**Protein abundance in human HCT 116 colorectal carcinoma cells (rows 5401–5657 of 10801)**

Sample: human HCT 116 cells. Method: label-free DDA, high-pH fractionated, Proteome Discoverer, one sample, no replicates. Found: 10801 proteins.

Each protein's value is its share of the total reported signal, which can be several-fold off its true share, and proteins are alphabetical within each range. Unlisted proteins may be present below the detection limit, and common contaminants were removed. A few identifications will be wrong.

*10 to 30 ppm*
ABCB6 – ATP-binding cassette sub-family B member 6
ABCC10 – ATP-binding cassette sub-family C member 10
ABCC2 – ATP-binding cassette sub-family C member 2
ACTR6 – Actin-related protein 6
ADD2 – Beta-adducin
ADH7 – All-trans-retinol dehydrogenase [NAD(+)] ADH7
ADNP2 – Activity-dependent neuroprotector homeobox protein 2
AEBP2 – Zinc finger protein AEBP2
ALG13 – UDP-N-acetylglucosamine transferase subunit ALG13
ALKBH2 – DNA oxidative demethylase ALKBH2
ANK2 – Ankyrin-2
ANKRD13A – Ankyrin repeat domain-containing protein 13A
AP1S3 – AP-1 complex subunit sigma-3
ARHGAP10 – Rho GTPase-activating protein 10
ARID4A – AT-rich interactive domain-containing protein 4A
ASGR1 – Asialoglycoprotein receptor 1
ATAD5 – ATPase family AAA domain-containing protein 5
ATP7A – Copper-transporting ATPase 1
BMP2K – BMP-2-inducible protein kinase
BORCS5 – BLOC-1-related complex subunit 5
BRAF – Serine/threonine-protein kinase B-raf
BRD9 – Bromodomain-containing protein 9
BRF1 – Transcription factor IIIB 90 kDa subunit
C1GALT1 – Glycoprotein-N-acetylgalactosamine 3-beta-galactosyltransferase 1
C6orf120 – UPF0669 protein C6orf120
CASP8AP2 – CASP8-associated protein 2
CAV2 – Caveolin-2
CBX2 – Chromobox protein homolog 2
CCDC174 – Coiled-coil domain-containing protein 174
CCP110 – Centriolar coiled-coil protein of 110 kDa
CD46 – Membrane cofactor protein
CEP76 – Centrosomal protein of 76 kDa
CEP78 – Centrosomal protein of 78 kDa
CERS6 – Ceramide synthase 6
CKS2 – Cyclin-dependent kinases regulatory subunit 2
CNTNAP1 – Contactin-associated protein 1
COBLL1 – Cordon-bleu protein-like 1
COMMD10 – COMM domain-containing protein 10
COQ9 – Ubiquinone biosynthesis protein COQ9, mitochondrial
CPVL – Probable serine carboxypeptidase CPVL
CREBZF – CREB/ATF bZIP transcription factor
CRIP2 – Cysteine-rich protein 2
CRTC2 – CREB-regulated transcription coactivator 2
CST3 – Cystatin-C
CUTA – Protein CutA
CUX1 – Homeobox protein cut-like 1
CXorf38 – Uncharacterized protein CXorf38
DAB2IP – Disabled homolog 2-interacting protein
DAGLB – Diacylglycerol lipase-beta
DAPK1 – Death-associated protein kinase 1
DAPK3 – Death-associated protein kinase 3
DDR1 – Epithelial discoidin domain-containing receptor 1
DDX60 – Probable ATP-dependent RNA helicase DDX60
DHTKD1 – 2-oxoadipate dehydrogenase complex component E1
DIS3L – DIS3-like exonuclease 1
DNA2 – DNA replication ATP-dependent helicase/nuclease DNA2
DYNLT1 – Dynein light chain Tctex-type 1
EEF1AKMT4 – EEF1A lysine methyltransferase 4
EFCAB14 – EF-hand calcium-binding domain-containing protein 14
ELFN2 – Protein phosphatase 1 regulatory subunit 29
ELP5 – Elongator complex protein 5
EMC3 – ER membrane protein complex subunit 3
EPS8L3 – Epidermal growth factor receptor kinase substrate 8-like protein 3
ESPN – Espin
FAM118B – Protein FAM118B
FAM8A1 – Protein FAM8A1
FBRSL1 – Fibrosin-1-like protein
FLCN – Folliculin
FMNL2 – Formin-like protein 2
FOSL1 – Fos-related antigen 1
FOXO3 – Forkhead box protein O3
FRMD5 – FERM domain-containing protein 5
GABPB1 – GA-binding protein subunit beta-1
GALNT12 – Polypeptide N-acetylgalactosaminyltransferase 12
GDPD1 – Lysophospholipase D GDPD1
GFPT2 – Glutamine--fructose-6-phosphate aminotransferase [isomerizing] 2
GGNBP2 – Gametogenetin-binding protein 2
GLIPR2 – Golgi-associated plant pathogenesis-related protein 1
GMEB1 – Glucocorticoid modulatory element-binding protein 1
GMEB2 – Glucocorticoid modulatory element-binding protein 2
GORASP1 – Golgi reassembly-stacking protein 1
GRPEL2 – GrpE protein homolog 2, mitochondrial
GTF2A1 – Transcription initiation factor IIA subunit 1
HDAC5 – Histone deacetylase 5
HID1 – Protein HID1
HSD17B8 – (3R)-3-hydroxyacyl-CoA dehydrogenase
HSD3B7 – 3 beta-hydroxysteroid dehydrogenase type 7
HSPG2 – Basement membrane-specific heparan sulfate proteoglycan core protein
HUS1 – Checkpoint protein HUS1
IAH1 – Isoamyl acetate-hydrolyzing esterase 1 homolog
ICE1 – Little elongation complex subunit 1
IFT81 – Intraflagellar transport protein 81 homolog
IGSF3 – Immunoglobulin superfamily member 3
IMPA2 – Inositol monophosphatase 2
INPP5B – Type II inositol 1,4,5-trisphosphate 5-phosphatase
INSR – Insulin receptor
IPO13 – Importin-13
ITGB3BP – Centromere protein R
KANSL3 – KAT8 regulatory NSL complex subunit 3
KAT14 – Cysteine-rich protein 2-binding protein
KLHL22 – Kelch-like protein 22
LIG4 – DNA ligase 4
LRRC8D – Volume-regulated anion channel subunit LRRC8D
LSM1 – U6 snRNA-associated Sm-like protein LSm1
MAGEA3 – Melanoma-associated antigen 3
MAST4 – Microtubule-associated serine/threonine-protein kinase 4
MCM8 – DNA helicase MCM8
MED26 – Mediator of RNA polymerase II transcription subunit 26
MGAT1 – Alpha-1,3-mannosyl-glycoprotein 2-beta-N-acetylglucosaminyltransferase
MICAL2 – [F-actin]-monooxygenase MICAL2
MIEF1 – Mitochondrial dynamics protein MIEF1
MINDY3 – Ubiquitin carboxyl-terminal hydrolase MINDY-3
MLH1 – DNA mismatch repair protein Mlh1
MOSPD2 – Motile sperm domain-containing protein 2
MRPL42 – Large ribosomal subunit protein mL42
MSI1 – RNA-binding protein Musashi homolog 1
MTFMT – Methionyl-tRNA formyltransferase, mitochondrial
MTIF3 – Translation initiation factor IF-3, mitochondrial
NACC2 – Nucleus accumbens-associated protein 2
NCKAP5L – Nck-associated protein 5-like
NDUFAF3 – NADH dehydrogenase [ubiquinone] 1 alpha subcomplex assembly factor 3
NDUFAF7 – Protein arginine methyltransferase NDUFAF7, mitochondrial
NIBAN1 – Protein Niban 1
NOPCHAP1 – NOP protein chaperone 1
NUMBL – Numb-like protein
NYNRIN – Protein NYNRIN
P3H2 – Prolyl 3-hydroxylase 2
PAFAH2 – Platelet-activating factor acetylhydrolase 2, cytoplasmic
PAGE5 – P antigen family member 5
PAPOLG – Poly(A) polymerase gamma
PARP12 – Protein mono-ADP-ribosyltransferase PARP12
PEAK1 – Inactive tyrosine-protein kinase PEAK1
PFKFB4 – 6-phosphofructo-2-kinase/fructose-2,6-bisphosphatase 4
PHF21A – PHD finger protein 21A
PIGU – GPI-anchor transamidase component PIGU
PITPNM1 – Membrane-associated phosphatidylinositol transfer protein 1
PLD1 – Phospholipase D1
PLIN4 – Perilipin-4
POLR2I – DNA-directed RNA polymerase II subunit RPB9
PRAF2 – PRA1 family protein 2
PRAG1 – Inactive tyrosine-protein kinase PRAG1
PTAR1 – Protein prenyltransferase alpha subunit repeat-containing protein 1
PTP4A1 – Protein tyrosine phosphatase type IVA 1
PTPN14 – Tyrosine-protein phosphatase non-receptor type 14
PTRH1 – Peptidyl-tRNA hydrolase
PUS3 – tRNA pseudouridine(38/39) synthase
RAB20 – Ras-related protein Rab-20
RABL2B – Rab-like protein 2B
RABL3 – Rab-like protein 3
RBP7 – Retinoid-binding protein 7
RCHY1 – RING finger and CHY zinc finger domain-containing protein 1
RHOBTB3 – Rho-related BTB domain-containing protein 3
RNASET2 – Ribonuclease T2
RNF187 – E3 ubiquitin-protein ligase RNF187
RNPC3 – RNA-binding region-containing protein 3
RRM2B – Ribonucleoside-diphosphate reductase subunit M2 B
SASH1 – SAM and SH3 domain-containing protein 1
SAV1 – Protein salvador homolog 1
SCAMP4 – Secretory carrier-associated membrane protein 4
SDCBP2 – Syntenin-2
SEC14L1 – SEC14-like protein 1
SENP1 – Sentrin-specific protease 1
SEPTIN6 – Septin-6
SETD1B – Histone-lysine N-methyltransferase SETD1B
SGO2 – Shugoshin 2
SLC12A9 – Solute carrier family 12 member 9
SLC35A4 – SLC35A4 upstream open reading frame protein
SLC35F6 – Solute carrier family 35 member F6
SLC39A10 – Zinc transporter ZIP10
SORT1 – Sortilin
SPART – Spartin
SPINDOC – Spindlin interactor and repressor of chromatin-binding protein
SSH1 – Protein phosphatase Slingshot homolog 1
STK25 – Serine/threonine-protein kinase 25
STK38L – Serine/threonine-protein kinase 38-like
TAF9 – Transcription initiation factor TFIID subunit 9
TANGO6 – Transport and Golgi organization protein 6 homolog
TBC1D13 – TBC1 domain family member 13
TCHP – Trichoplein keratin filament-binding protein
TICRR – Treslin
TIMP1 – Metalloproteinase inhibitor 1
TIPIN – TIMELESS-interacting protein
TRAF3 – TNF receptor-associated factor 3
TRAF4 – TNF receptor-associated factor 4
TRAPPC2L – Trafficking protein particle complex subunit 2-like protein
TRIM5 – Tripartite motif-containing protein 5
TRPM7 – Transient receptor potential cation channel subfamily M member 7
TTC12 – Tetratricopeptide repeat protein 12
TTC39A – Tetratricopeptide repeat protein 39A
TUBB2B – Tubulin beta-2B chain
TXN2 – Thioredoxin, mitochondrial
UBOX5 – RING finger protein 37
UFM1 – Ubiquitin-fold modifier 1
UGCG – Ceramide glucosyltransferase
UXT – Protein UXT
VMA21 – Vacuolar ATPase assembly integral membrane protein VMA21
VPS39 – Vam6/Vps39-like protein
VPS8 – Vacuolar protein sorting-associated protein 8 homolog
WARS2 – Tryptophan--tRNA ligase, mitochondrial
XYLB – Xylulose kinase
ZCCHC4 – rRNA N(6)-adenosine-methyltransferase ZCCHC4
ZMYND11 – Zinc finger MYND domain-containing protein 11
ZNF48 – Zinc finger protein 48
ZNF7 – Zinc finger protein 7
ZNHIT3 – Zinc finger HIT domain-containing protein 3
ZSWIM8 – Zinc finger SWIM domain-containing protein 8
ZYG11B – Protein zyg-11 homolog B

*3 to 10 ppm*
AAGAB – Alpha- and gamma-adaptin-binding protein p34
ACAD11 – Acyl-CoA dehydrogenase family member 11
ASH1L – Histone-lysine N-methyltransferase ASH1L
ATAT1 – Alpha-tubulin N-acetyltransferase 1
ATP23 – Mitochondrial inner membrane protease ATP23 homolog
ATP5MK – ATP synthase F(0) complex subunit k, mitochondrial
CCDC90B – Coiled-coil domain-containing protein 90B, mitochondrial
CDK17 – Cyclin-dependent kinase 17
CDR2L – Cerebellar degeneration-related protein 2-like
CLN6 – Ceroid-lipofuscinosis neuronal protein 6
COMMD5 – COMM domain-containing protein 5
DECR2 – Peroxisomal 2,4-dienoyl-CoA reductase [(3E)-enoyl-CoA-producing]
DTX2 – Probable E3 ubiquitin-protein ligase DTX2
EPM2AIP1 – EPM2A-interacting protein 1
FADD – FAS-associated death domain protein
FAM107B – Protein FAM107B
FOXP4 – Forkhead box protein P4
FRA10AC1 – Protein FRA10AC1
GATC – Glutamyl-tRNA(Gln) amidotransferase subunit C, mitochondrial
GNPDA2 – Glucosamine-6-phosphate deaminase 2
GUSB – Beta-glucuronidase
KDF1 – Keratinocyte differentiation factor 1
MAP3K2 – Mitogen-activated protein kinase kinase kinase 2
MAP3K6 – Mitogen-activated protein kinase kinase kinase 6
MND1 – Meiotic nuclear division protein 1 homolog
MOSPD1 – Motile sperm domain-containing protein 1
MTARC2 – Mitochondrial amidoxime reducing component 2
MTM1 – Myotubularin
MYSM1 – Deubiquitinase MYSM1
NR2F6 – Nuclear receptor subfamily 2 group F member 6
PAK6 – Serine/threonine-protein kinase PAK 6
PHKA2 – Phosphorylase b kinase regulatory subunit alpha, liver isoform
PKN3 – Serine/threonine-protein kinase N3
PRKCA – Protein kinase C alpha type
RAB11FIP2 – Rab11 family-interacting protein 2
RNASEL – 2-5A-dependent ribonuclease
RP2 – Protein XRP2
SEMA4B – Semaphorin-4B
SENP5 – Sentrin-specific protease 5
SNIP1 – Smad nuclear-interacting protein 1
STK35 – Serine/threonine-protein kinase 35
STXBP5 – Syntaxin-binding protein 5
SUPT7L – STAGA complex 65 subunit gamma
TBP – TATA-box-binding protein
TIMM9 – Mitochondrial import inner membrane translocase subunit Tim9
TMEM230 – Transmembrane protein 230
TMSB10 – Thymosin beta-10
TRMO – tRNA (adenine(37)-N6)-methyltransferase
ULK3 – Serine/threonine-protein kinase ULK3
WASHC2A – WASH complex subunit 2A